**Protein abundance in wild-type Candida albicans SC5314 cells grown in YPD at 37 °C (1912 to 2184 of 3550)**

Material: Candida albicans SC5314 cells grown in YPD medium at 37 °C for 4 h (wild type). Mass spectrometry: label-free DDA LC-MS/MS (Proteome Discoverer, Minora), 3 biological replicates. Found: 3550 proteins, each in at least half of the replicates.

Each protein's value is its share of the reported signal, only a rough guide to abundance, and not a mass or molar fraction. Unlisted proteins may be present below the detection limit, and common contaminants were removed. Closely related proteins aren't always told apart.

| Rank | Gene | Accession | Protein name | Share (ppm) |
| --- | --- | --- | --- | --- |
| 1912 | ESF2 | Q59YL9 | Pre-rRNA-processing protein ESF2 | 19 |
| 1913 | CaO19.12873 | Q5A7P8 | Calcineurin-like phosphoesterase domain-containing protein | 19 |
| 1914 | GIS2 | Q59YJ9 | mRNA-binding translational activator | 19 |
| 1915 | FGR44 | Q5AND6 | Fgr44p | 19 |
| 1916 | YML6 | A0A1D8PQQ9 | Mitochondrial 54S ribosomal protein YmL6 | 19 |
| 1917 | KEX2 | A0A1D8PEG3 | Kexin | 19 |
| 1918 | TOS1 | A0A1D8PJA8 | Probable circularly permuted 1,3-beta-glucanase TOS1 | 19 |
| 1919 | FCA1 | P78594 | Cytosine deaminase | 19 |
| 1920 | SPS20 | Q59SL5 | 2,4-dienoyl-CoA reductase [(3E)-enoyl-CoA-producing] | 19 |
| 1921 | IFD3 | Q5A923 | Ifd3p | 19 |
| 1922 | ISM1 | A0A1D8PSG5 | Isoleucyl-tRNA synthetase | 19 |
| 1923 | DEP1 | A0A1D8PH30 | Rpd3L histone deacetylase complex subunit | 19 |
| 1924 | LCP5 | A0A1D8PKG5 | Uncharacterized protein | 19 |
| 1925 | REX2 | A0A1D8PGG3 | Rex2p | 19 |
| 1926 | NSA2 | Q5A2Y7 | Ribosome biogenesis protein NSA2 | 19 |
| 1927 | CBK1 | Q5AP53 | Serine/threonine-protein kinase CBK1 | 19 |
| 1928 | YPI2 | Q59ZU1 | Type 1 phosphatases regulator YPI2 | 19 |
| 1929 | TVP18 | Q5APC0 | Golgi apparatus membrane protein TVP18 | 19 |
| 1930 | NPR1 | A0A1D8PDY7 | Serine/threonine protein kinase | 19 |
| 1931 | CaO19.3505 | A0A1D8PPT0 | Phosphatidylinositol 4,5-bisphosphate-binding protein | 19 |
| 1932 | MRPL24 | Q5AHG8 | Mitochondrial 54S ribosomal protein YmL24/YmL14 | 19 |
| 1933 | CDC43 | A0A1D8PSW8 | Geranylgeranyl transferase type I subunit beta | 19 |
| 1934 | CaO19.2988 | A0A1D8PCX5 | Aminotran_5 domain-containing protein | 19 |
| 1935 | CaO19.4080 | A0A1D8PIB8 | Ribonuclease H2 subunit B | 19 |
| 1936 | BPL1 | A0A1D8PUA1 | Biotin--[acetyl-CoA-carboxylase] ligase | 19 |
| 1937 | AFG2 | Q5A331 | AAA family ATPase | 19 |
| 1938 | RNA14 | Q5AM44 | mRNA 3'-end-processing protein RNA14 | 19 |
| 1939 | IMG1 | A0A1D8PN49 | Mitochondrial 54S ribosomal protein IMG1 | 19 |
| 1940 | DLD1 | A0A1D8PGR9 | D-lactate dehydrogenase (cytochrome) | 19 |
| 1941 | CaO19.8744 | A0A1D8PF63 | Uncharacterized protein | 19 |
| 1942 | CaO19.8372 | A0A1D8PDG0 | Methyltransf_11 domain-containing protein | 19 |
| 1943 | SPO14 | A0A1D8PF62 | Phospholipase | 19 |
| 1944 | MUQ1 | A0A1D8PG14 | CTP:phosphoethanolamine cytidylyltransferase | 19 |
| 1945 | POT1-2 | Q5AD21 | Pot1-2p | 19 |
| 1946 | SEC232 | Q5AGY0 | Protein transport protein SEC23 | 19 |
| 1947 | PTR22 | Q59ST2 | Ptr22p | 19 |
| 1948 | CaO19.431 | A0A1D8PDI4 |  | 19 |
| 1949 | YPT52 | A0A1D8PFT9 | Rab family GTPase | 18 |
| 1950 | CaO19.7224 | A0A1D8PFW5 | E3 ubiquitin-protein ligase | 18 |
| 1951 | FOL1 | A0A1D8PN03 | Folic acid synthesis protein fol1 | 18 |
| 1952 | SEC11 | Q5A869 | Signal peptidase complex catalytic subunit SEC11 | 18 |
| 1953 | VPS53 | Q5AB78 | Vps53p | 18 |
| 1954 | PSF2 | Q59MA3 | DNA replication complex GINS protein PSF2 | 18 |
| 1955 | ARG1 | A0A1D8PRR5 | Citrulline--aspartate ligase | 18 |
| 1956 | SKI2 | Q5A337 | RNA helicase | 18 |
| 1957 | MSH6 | A0A1D8PFM1 | DNA mismatch repair protein | 18 |
| 1958 | CaO19.10758 | Q5A880 | Uncharacterized protein | 18 |
| 1959 | CAALFM_C204170CA | A0A1D8PH39 | Uncharacterized protein | 18 |
| 1960 | CaJ7_0061 | A0A1D8PQL5 | CDP-diacylglycerol--glycerol-3-phosphate 3-phosphatidyltransferase | 18 |
| 1961 | CBP3 | Q5AC35 | Uncharacterized protein | 18 |
| 1962 | APL5 | A0A1D8PJJ8 | AP-3 complex subunit delta | 18 |
| 1963 | SEC6 | Q5A7K3 | Exocyst complex component Sec6 | 18 |
| 1964 | BNI1 | Q5AL52 | Formin BNI1 | 18 |
| 1965 | ERG25 | O59933 | C-4 methylsterol oxidase | 18 |
| 1966 | PFK26 | A0A1D8PEF9 | Pfk26p | 18 |
| 1967 | YND1 | Q5A1A4 | Apyrase | 18 |
| 1968 | ROB1 | A0A1D8PFP2 | Transcription factor ROB1 | 18 |
| 1969 | CAALFM_C101930WA | A0A1D8PCL8 | AMPK1_CBM domain-containing protein | 18 |
| 1970 | BET4 | A0A1D8PD57 | Geranylgeranyl transferase type-2 subunit alpha | 18 |
| 1971 | CAALFM_C403040WA | A0A1D8PLR5 | DNA-directed RNA polymerase core subunit | 18 |
| 1972 | RSE1 | Q5A7S5 | Pre-mRNA-splicing factor RSE1 | 18 |
| 1973 | IRC22-2 | Q59XW9 | Increased recombination centers protein 22-2 | 18 |
| 1974 | MAD1 | Q59PD6 | Spindle assembly checkpoint component MAD1 | 18 |
| 1975 | IMP3 | A0A1D8PRP4 | SnoRNA-binding rRNA-processing protein | 18 |
| 1976 | PPE1 | Q5ALW7 | Protein phosphatase methylesterase 1 | 18 |
| 1977 | PHO87 | A0A1D8PDP9 | SPX domain-containing inorganic phosphate transporter | 18 |
| 1978 | COX15 | A0A1D8PPE8 | Cox15p | 18 |
| 1979 | ECM1 | A0A1D8PLZ5 | Ecm1p | 17 |
| 1980 | SGA1 | Q5AJ73 | 1,4-alpha-D-glucan glucohydrolase | 17 |
| 1981 | CaO19.3939 | A0A1D8PNZ8 | ER membrane protein complex subunit 2 | 17 |
| 1982 | GTT11 | A0A1D8PJR2 | glutathione transferase | 17 |
| 1983 | INP52 | A0A1D8PQN8 | Phosphoinositide 5-phosphatase | 17 |
| 1984 | MNN10 | Q59UR2 | Alpha-1,6-mannosyltransferase | 17 |
| 1985 | MED14 | Q5AG31 | Mediator of RNA polymerase II transcription subunit 14 | 17 |
| 1986 | CaO19.1789 | A0A1D8PMA4 | Uncharacterized protein | 17 |
| 1987 | AHC1 | A0A1D8PU55 | Uncharacterized protein | 17 |
| 1988 | RAM2 | A0A1D8PEN1 | Bifunctional protein farnesyltransferase/protein geranylgeranyltransferase | 17 |
| 1989 | TFA2 | Q5AP83 | Transcription initiation factor IIE subunit beta | 17 |
| 1990 | MNN2 | Q59WF4 | Alpha-1,2-mannosyltransferase MNN2 | 17 |
| 1991 | CPA2 | Q5A8A6 | Carbamoyl-phosphate synthase (Glutamine-hydrolyzing) | 17 |
| 1992 | CaO19.5381 | A0A1D8PJ46 | PUM-HD domain-containing protein | 17 |
| 1993 | CAALFM_C101010WA | A0A1D8PCD3 | NADH dehydrogenase [ubiquinone] iron-sulfur protein 4, mitochondrial | 17 |
| 1994 | CPA1 | Q5AML6 | Carbamoyl phosphate synthase arginine-specific small chain | 17 |
| 1995 | CaO19.11317 | Q5A653 | Protein-lysine N-methyltransferase EFM5 | 17 |
| 1996 | CaO19.3535 | A0A1D8PH92 | Vacuolar membrane protein | 17 |
| 1997 | CRL1 | Q5A904 | Rho family GTPase | 17 |
| 1998 | UTR1 | A0A1D8PKE0 | NADH/NAD(+) kinase | 17 |
| 1999 | PEX17 | A0A1D8PI79 | Pex17p | 17 |
| 2000 | MRPS8 | Q5ALN2 | Mitochondrial 37S ribosomal protein MRPS8 | 17 |
| 2001 | CaO19.1140 | A0A1D8PF88 | MICOS complex subunit | 17 |
| 2002 | SPB4 | Q59N29 | ATP-dependent rRNA helicase SPB4 | 17 |
| 2003 | CaO19.6245 | A0A1D8PDV1 | IFRD domain-containing protein | 17 |
| 2004 | CaO19.4906 | A0A1D8PEU9 | Uncharacterized protein | 17 |
| 2005 | DOP99 | Q59TT2 | DOPA-dioxygenase | 17 |
| 2006 | KIN1 | A0A1D8PRN8 | Non-specific serine/threonine protein kinase | 17 |
| 2007 | CaO19.5340 | A0A1D8PIQ7 | Oxidant-induced cell-cycle arrest protein 5 | 17 |
| 2008 | CaO19.6553 | A0A1D8PQW4 | DUF3844 domain-containing protein | 17 |
| 2009 | PPX1 | Q59X24 | Exopolyphosphatase | 17 |
| 2010 | GLC8 | A0A1D8PLN9 | Uncharacterized protein | 17 |
| 2011 | CaO19.1852 | A0A1D8PTC9 | Altered inheritance of mitochondria protein 19, mitochondrial | 17 |
| 2012 | FRQ1 | A0A1D8PEF8 | Frequenin | 17 |
| 2013 | EPS1 | A0A1D8PII5 | Protein disulfide isomerase | 17 |
| 2014 | ERG4 | A0A1D8PJ25 | Delta(24(24(1)))-sterol reductase | 17 |
| 2015 | COQ3 | Q5A4P2 | Ubiquinone biosynthesis O-methyltransferase, mitochondrial | 16 |
| 2016 | GPA2 | A0A1D8PJG1 | Guanine nucleotide-binding protein subunit alpha | 16 |
| 2017 | RHC18 | Q5AGX1 | DNA repair protein | 16 |
| 2018 | CAALFM_CR01490CA | A0A1D8PRY9 | Protein transport protein Sec61 subunit beta | 16 |
| 2019 | NGG1 | Q5AI28 | Histone acetyltransferase | 16 |
| 2020 | TFA1 | Q5APB4 | Transcription initiation factor IIE subunit alpha | 16 |
| 2021 | CaO19.3458 | A0A1D8PPU3 | Vacuolar protein sorting-associated protein 68 | 16 |
| 2022 | CaO19.6648 | Q59PR7 | Protein SDA1 | 16 |
| 2023 | NTA1 | A0A1D8PGW9 | Amidase | 16 |
| 2024 | BNA5 | Q59QC4 | Kynureninase | 16 |
| 2025 | CaO19.6705 | A0A1D8PRB9 | Arf family guanine nucleotide exchange factor | 16 |
| 2026 | ALD98 | A0A1D8PNQ3 | Aldolase_II domain-containing protein | 16 |
| 2027 | RRP42 | A0A1D8PLY1 | Exosome non-catalytic core subunit | 16 |
| 2028 | CaO19.1272 | A0A1D8PMF7 | LYC1 C-terminal domain-containing protein | 16 |
| 2029 | BEM2 | Q5AGW7 | Bem2p | 16 |
| 2030 | CaO19.12828 | Q5A5N1 | bVLRF1 domain-containing protein | 16 |
| 2031 | CaO19.415 | Q5A2C6 | MICOS complex subunit | 16 |
| 2032 | MAC1 | Q5AFK0 | Metal-binding activator 1 | 16 |
| 2033 | CaO19.4368 | A0A1D8PSI7 | Uncharacterized protein | 16 |
| 2034 | PUS4 | A0A1D8PN62 | Pseudouridine synthase | 16 |
| 2035 | GIM5 | Q5AA13 | Gim5p | 16 |
| 2036 | RPD31 | Q5ADP0 | Histone deacetylase | 16 |
| 2037 | CNE1 | A0A1D8PM03 | Calnexin | 16 |
| 2038 | CaO19.9508 | A0A1D8PN37 | FIST domain-containing protein | 16 |
| 2039 | POL1 | A0A1D8PK28 | DNA polymerase | 16 |
| 2040 | NCB2 | Q5A0I6 | Negative cofactor 2 transcription regulator complex subunit | 16 |
| 2041 | SEN1 | Q5ANG6 | Putative DNA/RNA helicase | 16 |
| 2042 | MNN24 | Q5AD72 | Alpha-1,2-mannosyltransferase MNN24 | 16 |
| 2043 | TRM10 | Q59Q39 | tRNA (guanine(9)-N1)-methyltransferase | 16 |
| 2044 | CWH41 | A0A1D8PMH9 | Mannosyl-oligosaccharide glucosidase | 16 |
| 2045 | YPD1 | Q59WC6 | Phosphorelay intermediate protein YPD1 | 16 |
| 2046 | RNH12 | A0A1D8PQ03 | Ribonuclease H | 16 |
| 2047 | CAALFM_C108350CA | A0A1D8PEB8 | Uncharacterized protein | 16 |
| 2048 | CaO19.6976 | A0A1D8PK68 | Major facilitator superfamily (MFS) profile domain-containing protein | 16 |
| 2049 | MED20 | A0A1D8PLN4 | Mediator of RNA polymerase II transcription subunit 20 | 16 |
| 2050 | CaO19.3307 | Q5A927 | N,N-dimethylaniline monooxygenase | 16 |
| 2051 | RPF1 | Q5AFD8 | rRNA-binding ribosome biosynthesis protein | 15 |
| 2052 | CaO19.14160 | Q59T47 | Uncharacterized protein | 15 |
| 2053 | CaO19.2256 | A0A1D8PHS4 | ANK_REP_REGION domain-containing protein | 15 |
| 2054 | POT2 | Q5AJ90 |  | 15 |
| 2055 | DFG5 | Q5ACZ2 | Mannan endo-1,6-alpha-mannosidase DFG5 | 15 |
| 2056 | PUS7 | A0A1D8PIN8 | Pseudouridine synthase | 15 |
| 2057 | CaO19.10850 | Q5A8Z2 | UBA domain-containing protein | 15 |
| 2058 | CaO19.252 | A0A1D8PJH2 | Mitochondrial pyruvate carrier | 15 |
| 2059 | URM1 | Q59WK2 | Ubiquitin-related modifier 1 | 15 |
| 2060 | SMC3 | A0A1D8PJK7 | Structural maintenance of chromosomes protein | 15 |
| 2061 | CMK1 | Q5ANJ0 | Protein kinase | 15 |
| 2062 | YVC1 | Q5A2J7 | Calcium channel YVC1 | 15 |
| 2063 | OSH3 | Q59TM0 | Oxysterol-binding protein related protein | 15 |
| 2064 | DDD1 | Q5AD31 | GFO_IDH_MocA domain-containing protein | 15 |
| 2065 | CaO19.4735 | A0A1D8PEE6 | Ornithine cyclodeaminase | 15 |
| 2066 | CaO19.697 | A0A1D8PT92 | DUF1776-domain-containing protein | 15 |
| 2067 | FAH2 | A0A1D8PI10 | FAA_hydrolase domain-containing protein | 15 |
| 2068 | STU2 | A0A1D8PTZ8 | Uncharacterized protein | 15 |
| 2069 | ERV1 | A0A1D8PSD6 | Sulfhydryl oxidase | 15 |
| 2070 | CaO19.7183 | A0A1D8PRI7 | ER membrane protein complex subunit 4 | 15 |
| 2071 | FMN1 | Q5A015 | Flavin mononucleotide kinase 1 | 15 |
| 2072 | ERV2 | Q5AGY6 | Sulfhydryl oxidase | 15 |
| 2073 | RRS1 | A0A1D8PCC8 | Ribosome biogenesis regulatory protein | 15 |
| 2074 | RFC5 | A0A1D8PG80 | Replication factor C subunit 5 | 15 |
| 2075 | LEM3 | A0A1D8PHB8 | Lem3p | 15 |
| 2076 | RPL40B | A0A1D8PL68 | Large ribosomal subunit protein eL40 | 15 |
| 2077 | MVP1 | Q3MPQ4 | Sorting nexin MVP1 | 15 |
| 2078 | CaO19.6858 | A0A1D8PM93 | Enhancer of mRNA-decapping protein 3 | 15 |
| 2079 | CaO19.2268 | A0A1D8PI07 | Serine/threonine protein kinase | 15 |
| 2080 | PSD2 | Q5AK66 | Phosphatidylserine decarboxylase proenzyme 2 | 15 |
| 2081 | DUS1 | A0A1D8PIH5 | tRNA dihydrouridine synthase | 15 |
| 2082 | CaO19.4127 | A0A1D8PH89 | SH3 domain-containing protein | 15 |
| 2083 | CaO19.9786 | Q59Z54 | Smr domain-containing protein | 15 |
| 2084 | SEC22 | A0A1D8PSL3 | Protein transport protein SEC22 | 15 |
| 2085 | CaO19.7672 | A0A1D8PUC4 | Derlin | 15 |
| 2086 | RRP40 | A0A1D8PCE7 | Exosome non-catalytic core subunit | 15 |
| 2087 | CaO19.6912 | A0A1D8PQT6 | ethanolamine kinase | 15 |
| 2088 | MRP2 | Q5AJZ7 | Mitochondrial 37S ribosomal protein MRP2 | 15 |
| 2089 | CYT2 | Q5AMR8 | Holocytochrome c-type synthase | 15 |
| 2090 | CaO19.13428 | Q5AN96 | Elongation of fatty acids protein | 15 |
| 2091 | SEC72 | Q59SJ2 | Sec63 complex subunit | 15 |
| 2092 | FAD2 | Q59WT3 | Fad2p | 15 |
| 2093 | TAF11 | Q59SU6 | TAFII28 domain-containing protein | 15 |
| 2094 | POM152 | A0A1D8PG44 | Pom152p | 15 |
| 2095 | UTP20 | A0A1D8PJ54 | Utp20p | 15 |
| 2096 | CAALFM_C102220CA | Q59VX9 | NAD(P)H-hydrate epimerase | 15 |
| 2097 | FRE7 | A0A1D8PQM2 | Putative ferric-chelate reductase | 15 |
| 2098 | NCS2 | Q59ZY9 | Cytoplasmic tRNA 2-thiolation protein 2 | 15 |
| 2099 | SAD2 | A0A1D8PH67 | PKS_ER domain-containing protein | 14 |
| 2100 | MRP1 | A0A1D8PJB1 | Mitochondrial 37S ribosomal protein MRP1 | 14 |
| 2101 | MTF1 | Q5ALP7 | Mitochondrial transcription factor 1 | 14 |
| 2102 | CAALFM_C307580WA | A0A1D8PKU3 | Uncharacterized protein | 14 |
| 2103 | ATG27 | Q5A5S7 | Autophagy-related protein 27 | 14 |
| 2104 | TIM13 | Q5AF54 | Mitochondrial import inner membrane translocase subunit TIM13 | 14 |
| 2105 | CaO19.5165 | A0A1D8PR82 | CobW/HypB/UreG nucleotide-binding domain-containing protein | 14 |
| 2106 | ADI1 | Q59WJ5 | Acireductone dioxygenase | 14 |
| 2107 | POL3 | A0A1D8PR64 | DNA polymerase | 14 |
| 2108 | CaO19.3626 | A0A1D8PIA3 | Putative asparagine synthase | 14 |
| 2109 | UBP1 | A0A1D8PKC4 | Ubiquitin carboxyl-terminal hydrolase | 14 |
| 2110 | CaO19.3142 | Q5A0V4 | CASTOR ACT domain-containing protein | 14 |
| 2111 | CaJ7_0252 | Q5AH41 | Iwr1 domain-containing protein | 14 |
| 2112 | ACD99 | A0A1D8PTU4 | Acyl-CoA dehydrogenase | 14 |
| 2113 | CKI1 | A0A1D8PK80 | Bifunctional choline kinase/ethanolamine kinase | 14 |
| 2114 | PTC5 | Q5A388 | Type 2C protein phosphatase | 14 |
| 2115 | TFP3 | Q5AH00 | V-type proton ATPase proteolipid subunit | 14 |
| 2116 | FBP26 | Q5A340 | Fructose-2,6-bisphosphatase | 14 |
| 2117 | DPH1 | Q59MG1 | 2-(3-amino-3-carboxypropyl)histidine synthase subunit 1 | 14 |
| 2118 | PMT5 | Q5ACU3 | Dolichyl-phosphate-mannose--protein mannosyltransferase 5 | 14 |
| 2119 | FLO8 | Q59QW5 | Transcriptional regulator of filamentous growth FLO8 | 14 |
| 2120 | MRP17 | Q5A4Z9 | Mitochondrial 37S ribosomal protein YmS16 | 14 |
| 2121 | SWI6 | A0A1D8PED2 | Transcriptional regulator | 14 |
| 2122 | CaO19.5510 | A0A1D8PPV9 | WAC domain-containing protein | 14 |
| 2123 | YTH1 | Q59T36 | mRNA 3'-end-processing protein YTH1 | 14 |
| 2124 | ECI1 | Q5A318 | Dodecenoyl-CoA isomerase | 14 |
| 2125 | MRPL37 | Q59VH8 | Mitochondrial 54S ribosomal protein YmL37 | 14 |
| 2126 | CHR1 | Q9Y7C4 | ATP-dependent RNA helicase CHR1 | 14 |
| 2127 | CaO19.4273 | A0A1D8PNG7 | Uncharacterized protein | 14 |
| 2128 | NRP1 | Q5A791 | Nrp1p | 14 |
| 2129 | CaO19.1897 | Q59U54 | GCR1_C domain-containing protein | 14 |
| 2130 | CaO19.5457 | Q5A7K9 | DUF4484 domain-containing protein | 14 |
| 2131 | FAA21 | A0A1D8PJI7 | Medium-chain fatty acid-CoA ligase | 14 |
| 2132 | EFM7 | Q5A013 | Protein N-terminal and lysine N-methyltransferase EFM7 | 14 |
| 2133 | POT1 | A0A1D8PRL6 | Acetyl-CoA C-acyltransferase | 14 |
| 2134 | DCS1 | A0A1D8PQS6 | 5'-(N(7)-methyl 5'-triphosphoguanosine)-(mRNA) diphosphatase | 14 |
| 2135 | MRPL31 | Q5ALU1 | 54S ribosomal protein L31, mitochondrial | 14 |
| 2136 | SRP101 | A0A1D8PP06 | Signal recognition particle receptor subunit alpha | 14 |
| 2137 | VPS24 | A0A1D8PG90 | ESCRT-III subunit protein | 14 |
| 2138 | STE50 | A0A1D8PJE4 | Ste50p | 14 |
| 2139 | CAALFM_C100450CA | A0A1D8PC73 | MICOS complex subunit MIC19 | 14 |
| 2140 | CDC4 | Q5A9A6 | SCF ubiquitin ligase complex subunit | 13 |
| 2141 | ISW2 | Q5A310 | ISWI chromatin-remodeling complex ATPase ISW2 | 13 |
| 2142 | FMP30 | Q5ABA9 | N-acetylphosphatidylethanolamine-hydrolyzing phospholipase D | 13 |
| 2143 | KAP120 | A0A1D8PRI4 | Kap120p | 13 |
| 2144 | ROA1 | A0A1D8PCM6 | Roa1p | 13 |
| 2145 | CaO19.6855 | A0A1D8PDC2 | Uncharacterized protein | 13 |
| 2146 | CAALFM_C601210WA | A0A1D8PPK2 | Uncharacterized protein | 13 |
| 2147 | SKO1 | Q59VR1 | Transcriptional regulator SKO1 | 13 |
| 2148 | SDC1 | A0A1D8PNX3 | Sdc1p | 13 |
| 2149 | RIM2 | Q59TD1 | Mitochondrial thiamine pyrophosphate carrier 1 | 13 |
| 2150 | CEF1 | Q5APG6 | Pre-mRNA-splicing factor CEF1 | 13 |
| 2151 | CaO19.11411 | A0A1D8PNY1 | Phospholipid scramblase | 13 |
| 2152 | CaO19.5059 | A0A1D8PE63 | Glutamate--cysteine ligase | 13 |
| 2153 | VRP1 | A0A1D8PI26 | Vrp1p | 13 |
| 2154 | MRPL20 | Q59QT4 | Mitochondrial 54S ribosomal protein YmL20 | 13 |
| 2155 | HSM3 | Q59PP0 | DNA mismatch repair protein HSM3 | 13 |
| 2156 | DCI1 | Q5A320 | Uncharacterized protein | 13 |
| 2157 | ATP17 | A0A1D8PRM5 | F1F0 ATP synthase subunit f | 13 |
| 2158 | CaO19.1144 | A0A1D8PF82 | TPR_REGION domain-containing protein | 13 |
| 2159 | NFU2 | Q59N44 | Nfu_N domain-containing protein | 13 |
| 2160 | TOA1 | Q5AFC5 | Transcription initiation factor IIA large subunit | 13 |
| 2161 | BBP | Q5AED9 | Branchpoint-bridging protein | 13 |
| 2162 | CAALFM_C701270CA | Q59S45 | DNA damage-binding protein CMR1 | 13 |
| 2163 | CaO19.13149 | A0A1D8PQ79 | DUF3074 domain-containing protein | 13 |
| 2164 | CaO19.13735 | Q5A386 | tRNA (Carboxymethyluridine(34)-5-O)-methyltransferase | 13 |
| 2165 | PET56 | A0A1D8PHA0 | SpoU_sub_bind domain-containing protein | 13 |
| 2166 | MCI4 | Q5A995 | NADH dehydrogenase [ubiquinone] 1 alpha subcomplex subunit MCI4 | 13 |
| 2167 | HAP5 | A0A1D8PN26 | Hap5p | 13 |
| 2168 | CaO19.2200 | Q5A2K5 | L-type lectin-like domain-containing protein | 13 |
| 2169 | CaO19.7580 | A0A1D8PU53 | Uncharacterized protein | 13 |
| 2170 | PPT1 | A0A1D8PJ89 | Serine/threonine-protein phosphatase | 13 |
| 2171 | NST1 | Q5A2K0 | Stress response protein NST1 | 13 |
| 2172 | DOP98 | A0A1D8PEW7 | DOPA-dioxygenase | 13 |
| 2173 | CaO19.9888 | Q59WE9 | AB hydrolase-1 domain-containing protein | 13 |
| 2174 | CaO19.1795 | A0A1D8PMA5 | mRNA-binding protein | 13 |
| 2175 | TAF145 | A0A1D8PE08 | Taf145p | 13 |
| 2176 | MRPL32 | Q5A6K5 | Mitochondrial 54S ribosomal protein YmL32 | 13 |
| 2177 | ARP5 | Q5A6Q0 | Uncharacterized protein | 13 |
| 2178 | RGA2 | Q5AMQ3 | Rga2p | 13 |
| 2179 | CaO19.836 | A0A1D8PGZ4 | Uncharacterized protein | 13 |
| 2180 | CaO19.6119 | A0A1D8PTI1 | Galactose oxidase | 13 |
| 2181 | CaO19.2465 | A0A1D8PDM8 | DNA polymerase delta subunit 3 | 13 |
| 2182 | CaO19.6255 | A0A1D8PDU0 | LisH domain-containing protein | 13 |
| 2183 | TRM6 | Q5A6Q4 | tRNA (adenine(58)-N(1))-methyltransferase non-catalytic subunit TRM6 | 12 |
| 2184 | CAK1 | A0A1D8PH53 | Cyclin-dependent protein kinase-activating kinase | 12 |